# Uncharacterized protein (CHLRE_11g467400v5), Chlamydomonas reinhardtii

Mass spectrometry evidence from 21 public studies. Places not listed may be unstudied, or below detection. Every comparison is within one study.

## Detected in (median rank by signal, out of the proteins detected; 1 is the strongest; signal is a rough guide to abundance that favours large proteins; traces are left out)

- cultured cells — #790 of 2600 (18 studies, middle half 470 to 950)

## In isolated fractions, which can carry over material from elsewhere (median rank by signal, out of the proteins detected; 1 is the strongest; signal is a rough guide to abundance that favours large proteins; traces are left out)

- thylakoids, BN-PAGE gel region — #55 of 820 (1 study)
- cultured cells, thylakoid membranes — #180 of 1300 (1 study)
- cultured cells, thylakoids — #450 of 2200 (1 study)
- cultured cells, membranes — #410 of 1800 (1 study)

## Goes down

- Chlamydomonas reinhardtii CC-4349 cells grown photoautotrophically; very low CO2 (24 h) vs high CO2, in wild type: 2.1x (n=6)